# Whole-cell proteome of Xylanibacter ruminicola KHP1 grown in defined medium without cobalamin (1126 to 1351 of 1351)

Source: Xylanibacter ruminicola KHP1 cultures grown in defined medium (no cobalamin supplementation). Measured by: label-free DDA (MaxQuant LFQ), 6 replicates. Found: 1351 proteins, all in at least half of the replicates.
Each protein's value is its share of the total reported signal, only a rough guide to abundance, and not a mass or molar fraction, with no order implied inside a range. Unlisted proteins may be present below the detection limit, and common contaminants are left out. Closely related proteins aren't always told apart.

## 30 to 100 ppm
Id	Description
QVJ79564.1	response regulator
QVJ79578.1	cyclomaltodextrinase N-terminal domain-containing protein
QVJ79611.1	AAA family ATPase
QVJ79612.1	N-acetyltransferase
QVJ79620.1	LruC domain-containing protein
QVJ79628.1	carbohydrate kinase
QVJ79677.1	serine/threonine-protein phosphatase
QVJ79684.1	GH92 family glycosyl hydrolase
QVJ79725.1	phosphoethanolamine transferase
QVJ79726.1	acyltransferase
QVJ79730.1	hemolysin activation protein
QVJ79739.1	RNA methyltransferase
QVJ79755.1	alpha-galactosidase
QVJ79757.1	ABC transporter ATP-binding protein
QVJ79758.1	aminotransferase class I/II-fold pyridoxal phosphate-dependent enzyme
QVJ79768.1	4Fe-4S binding protein
QVJ79796.1	pantetheine-phosphate adenylyltransferase
QVJ79798.1	SGNH/GDSL hydrolase family protein
QVJ79805.1	HEPN domain-containing protein
QVJ79819.1	RagB/SusD family nutrient uptake outer membrane protein
QVJ79843.1	ATP-binding protein
QVJ79864.1	YifB family Mg chelatase-like AAA ATPase
QVJ79866.1	HAD family hydrolase
QVJ79891.1	uracil-DNA glycosylase
QVJ79894.1	glycoside hydrolase family 95 protein
QVJ79950.1	glutamate racemase
QVJ79968.1	DUF4960 domain-containing protein
QVJ79988.1	helix-turn-helix transcriptional regulator
QVJ79994.1	UDP-2,3-diacylglucosamine diphosphatase
QVJ80010.1	glycoside hydrolase family 9 protein
QVJ80012.1	DUF4369 domain-containing protein
QVJ80022.1	glutamate 5-kinase
QVJ80044.1	PspC domain-containing protein
QVJ80083.1	S24/S26 family peptidase
QVJ80123.1	hypothetical protein J4031_10520
QVJ80127.1	histidine kinase
QVJ80189.1	D-alanyl-D-alanine carboxypeptidase/D-alanyl-D-alanine-endopeptidase
QVJ80192.1	DNA primase
QVJ80195.1	DUF3822 family protein
QVJ80213.1	glutamate synthase large subunit
QVJ80228.1	peptidoglycan DD-metalloendopeptidase family protein
QVJ80230.1	ATP-dependent DNA helicase RecG
QVJ80235.1	hypothetical protein J4031_11115
QVJ80249.1	5-nucleotidase C-terminal domain-containing protein
QVJ80264.1	porin
QVJ80265.1	hypothetical protein J4031_11275
QVJ80321.1	tRNA pseudouridine(55) synthase TruB
QVJ80350.1	HAD family hydrolase
QVJ80365.1	glycosyltransferase family 2 protein
QVJ80366.1	glycosyltransferase family 2 protein
QVJ80393.1	hypothetical protein J4031_11985
QVJ80397.1	polysaccharide pyruvyl transferase family protein
QVJ80400.1	glycosyltransferase family 4 protein
QVJ80401.1	glycosyltransferase family 4 protein
QVJ80403.1	GNAT family N-acetyltransferase
QVJ80406.1	glycosyltransferase family 2 protein
QVJ80407.1	glycosyl transferase
QVJ80410.1	WecB/TagA/CpsF family glycosyltransferase
QVJ80418.1	hypothetical protein J4031_12110
QVJ80442.1	rod shape-determining protein MreC
QVJ80458.1	ROK family protein
QVJ80478.1	DUF2207 domain-containing protein
QVJ80483.1	lipid kinase
QVJ80537.1	transcription-repair coupling factor
QVJ80543.1	FAD-binding oxidoreductase
QVJ80571.1	tetratricopeptide repeat protein
QVJ80573.1	nucleoside deaminase
QVJ80586.1	hypothetical protein J4031_13015
QVJ80587.1	glycosyltransferase
QVJ80590.1	glycosyltransferase
QVJ80657.1	glycoside hydrolase family 88 protein
QVJ80685.1	UDP-galactopyranose mutase
QVJ80687.1	glycosyltransferase
QVJ80692.1	DUF4422 domain-containing protein
QVJ80695.1	nucleotidyltransferase family protein
QVJ80708.1	sigma-70 family RNA polymerase sigma factor
QVJ80723.1	glycosyltransferase
QVJ80728.1	ABC transporter ATP-binding protein
QVJ80735.1	TolC family protein
QVJ80744.1	4-alpha-glucanotransferase
QVJ80755.1	HD domain-containing protein
QVJ80759.1	excinuclease ABC subunit UvrB
QVJ80799.1	bifunctional metallophosphatase/5-nucleotidase
QVJ80802.1	phosphatidylinositol-4-phosphate 5-kinase
QVJ80803.1	YhcH/YjgK/YiaL family protein
QVJ80817.1	PTS sugar transporter subunit IIC
QVJ80819.1	nitroreductase family protein
QVJ80820.1	dihydroneopterin aldolase
QVJ80827.1	dihydrofolate reductase
QVJ80845.1	ABC transporter permease
QVJ80857.1	pyruvate formate lyase-activating protein
QVJ80897.1	TetR/AcrR family transcriptional regulator
QVJ80900.1	SAM-dependent DNA methyltransferase
QVJ80917.1	nitroreductase family protein
QVJ80920.1	DnaJ domain-containing protein
QVJ80926.1	ATP synthase F1 subunit epsilon
QVJ81005.1	hypothetical protein J4031_00980
QVJ81010.1	hypothetical protein J4031_01005
QVJ81028.1	serine dehydratase subunit alpha family protein
QVJ81059.1	DUF4982 domain-containing protein
QVJ81065.1	sigma-70 family RNA polymerase sigma factor
QVJ81074.1	MFS transporter
QVJ81126.1	ATP-binding cassette domain-containing protein
QVJ81146.1	ABC transporter substrate-binding protein
QVJ81147.1	SpoIIE family protein phosphatase
QVJ81149.1	HAMP domain-containing histidine kinase
QVJ81164.1	ferrous iron transport protein B
QVJ81202.1	nitroreductase family protein
QVJ81212.1	cytidine deaminase
QVJ81219.1	dihydrofolate reductase
QVJ81252.1	DUF2027 domain-containing protein
QVJ81257.1	electron transport complex subunit RsxC
QVJ81273.1	xanthan lyase
QVJ81274.1	hypothetical protein J4031_02465
QVJ81308.1	HU family DNA-binding protein
QVJ81318.1	lipocalin family protein
QVJ81333.1	glycosyl hydrolase family 25
QVJ81334.1	23S rRNA (pseudouridine(1915)-N(3))-methyltransferase RlmH
QVJ81336.1	hypothetical protein J4031_02795
QVJ81357.1	HD domain-containing protein
QVJ81366.1	hypothetical protein J4031_02965
QVJ81368.1	tRNA uridine-5-carboxymethylaminomethyl(34) synthesis GTPase MnmE
QVJ81369.1	DUF4982 domain-containing protein
QVJ81372.1	D-2-hydroxyacid dehydrogenase
QVJ81447.1	U32 family peptidase
QVJ81450.1	FHA domain-containing protein
QVJ81457.1	RNA-binding transcriptional accessory protein
QVJ81485.1	EamA family transporter
QVJ81509.1	DNA polymerase III subunit delta
QVJ81521.1	SDR family oxidoreductase
QVJ81548.1	hypothetical protein J4031_03955
QVJ81550.1	DEAD/DEAH box helicase family protein
QVJ81565.1	imidazole glycerol phosphate synthase subunit HisF
QVJ81624.1	amidohydrolase
QVJ81659.1	hypothetical protein J4031_04580
QVJ81698.1	translocation/assembly module TamB domain-containing protein
QVJ81703.1	HAMP domain-containing histidine kinase
QVJ81744.1	aminoacyl-tRNA hydrolase
QVJ81768.1	hypothetical protein J4031_05175
QVJ81785.1	dCMP deaminase family protein
QVJ81788.1	hypothetical protein J4031_05285
QVJ81792.1	alpha/beta hydrolase
QVJ81851.1	RNA methyltransferase
QVJ81877.1	MBL fold metallo-hydrolase
QVJ81879.1	glycosyltransferase
QVJ81882.1	glycosyltransferase family 4 protein
QVJ81885.1	glycosyltransferase
QVJ81888.1	lipopolysaccharide biosynthesis protein
QVJ81894.1	alpha-glucuronidase
QVJ81895.1	alpha/beta hydrolase
QVJ81903.1	transporter substrate-binding domain-containing protein
QVJ81904.1	transporter substrate-binding domain-containing protein
QVJ81905.1	sodium:proton antiporter NhaD
QVJ81953.1	ATP-dependent Clp protease ATP-binding subunit ClpA
QVJ81972.1	lipid-A-disaccharide synthase
QVJ81973.1	5/3-nucleotidase SurE
QVJ82004.1	TerC family protein
QVJ82014.1	glycosyltransferase family 2 protein
QVJ82021.1	GtrA family protein
QVJ82080.1	response regulator transcription factor
QVJ82084.1	imelysin
QVJ82110.1	DUF4153 domain-containing protein
QVJ82147.1	helix-turn-helix domain-containing protein
QVJ82178.1	DNA helicase RecQ
QVJ82185.1	uracil-xanthine permease
QVJ82200.1	SGNH/GDSL hydrolase family protein
QVJ82212.1	FAD:protein FMN transferase
QVJ82228.1	peptidylprolyl isomerase
QVJ82230.1	peptidoglycan DD-metalloendopeptidase family protein
QVJ82233.1	RNA polymerase factor sigma-54
QVJ82252.1	hypothetical protein J4031_07765
QVJ82283.1	SpoIIE family protein phosphatase
QVJ82284.1	DUF5110 domain-containing protein
QVJ82296.1	nucleotidyl transferase AbiEii/AbiGii toxin family protein
QVJ82307.1	carboxylesterase family protein
QVJ82327.1	YggS family pyridoxal phosphate-dependent enzyme

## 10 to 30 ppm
Gene or accession	Protein name
QVJ79610.1	bifunctional hydroxymethylpyrimidine kinase/phosphomethylpyrimidine kinase
QVJ79666.1	SpoIIE family protein phosphatase
QVJ79671.1	ribokinase
QVJ79682.1	insulinase family protein
QVJ79698.1	LytTR family transcriptional regulator
QVJ79706.1	transporter substrate-binding domain-containing protein
QVJ79714.1	sigma-70 family RNA polymerase sigma factor
QVJ79818.1	TonB-dependent receptor
QVJ79832.1	cytidylate kinase-like family protein
QVJ79969.1	RagB/SusD family nutrient uptake outer membrane protein
QVJ79996.1	DNA repair protein RadC
QVJ79999.1	50S ribosomal protein L34
QVJ80042.1	DUF5110 domain-containing protein
QVJ80085.1	ABC transporter ATP-binding protein
QVJ80115.1	type I methionyl aminopeptidase
QVJ80196.1	HAMP domain-containing histidine kinase
QVJ80234.1	glycoside hydrolase family 3 C-terminal domain-containing protein
QVJ80318.1	FtsX-like permease family protein
QVJ80334.1	M15 family metallopeptidase
QVJ80345.1	HAMP domain-containing histidine kinase
QVJ80385.1	toll/interleukin-1 receptor domain-containing protein
QVJ80436.1	NADH-quinone oxidoreductase subunit M
QVJ80522.1	HAMP domain-containing histidine kinase
QVJ80550.1	response regulator
QVJ80650.1	rhamnulokinase
QVJ80774.1	hypothetical protein J4031_14035
QVJ80837.1	DUF4374 domain-containing protein
QVJ80848.1	tRNA pseudouridine(38-40) synthase TruA
QVJ80983.1	copper homeostasis protein CutC
QVJ80986.1	alpha-L-fucosidase
QVJ81051.1	precorrin-6y C5,15-methyltransferase (decarboxylating) subunit CbiE
QVJ81276.1	hypothetical protein J4031_02475
QVJ81330.1	3-isopropylmalate dehydratase small subunit
QVJ81470.1	hypothetical protein J4031_03540
QVJ81530.1	carbohydrate binding domain-containing protein
QVJ81585.1	YegS/Rv2252/BmrU family lipid kinase
QVJ81630.1	transglycosylase SLT domain-containing protein
QVJ81664.1	SEL1-like repeat protein
QVJ81776.1	hypothetical protein J4031_05220
QVJ81805.1	exodeoxyribonuclease VII large subunit
QVJ81949.1	helix-turn-helix transcriptional regulator
QVJ82098.1	MarR family transcriptional regulator
QVJ82194.1	hypothetical protein J4031_03975
QVJ82208.1	cadmium-translocating P-type ATPase
QVJ82286.1	AraC family transcriptional regulator
QVJ82315.1	carbonic anhydrase

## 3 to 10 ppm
Gene or accession	Name
QVJ79868.1	N-acetylmuramic acid 6-phosphate etherase
QVJ80494.1	UvrD-helicase domain-containing protein
QVJ81218.1	DNA alkylation repair protein
QVJ81677.1	hypothetical protein J4031_04670